# arl6ip5 – PRA1 family protein, Xenopus tropicalis

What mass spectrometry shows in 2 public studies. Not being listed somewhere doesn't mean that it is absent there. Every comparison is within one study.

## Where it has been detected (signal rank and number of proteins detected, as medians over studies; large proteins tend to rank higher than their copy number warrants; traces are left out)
- back skin	rank 800 of 2100 (1 study)
- toe tip with claw	rank 830 of 2100 (1 study)
- toe tip	rank 900 of 2300 (1 study)
- embryo	rank 1100 of 1900 (1 study)